# 60S acidic ribosomal protein P2 (A0A0K8RE06), Ixodes ricinus

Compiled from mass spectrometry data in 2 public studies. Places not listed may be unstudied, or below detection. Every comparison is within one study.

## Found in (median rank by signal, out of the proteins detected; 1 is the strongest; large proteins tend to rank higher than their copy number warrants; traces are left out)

midgut	no. 130 of 940 (2 studies, 100 to 150)

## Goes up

two days of feeding vs unfed — midgut of Ixodes ricinus nymphs — 2x (n=3)
fully fed vs unfed — midgut of Ixodes ricinus nymphs — 2x (n=3)
5 days of feeding vs unfed — midgut of adult female Ixodes ricinus ticks — 3.1x (n=3)
4 days after detachment vs unfed — midgut of adult female Ixodes ricinus ticks — 6.1x (n=3)
6 days after detachment vs unfed — midgut of adult female Ixodes ricinus ticks — 4.6x (n=3)
11 days after detachment vs unfed — midgut of adult female Ixodes ricinus ticks — 5.9x (n=3)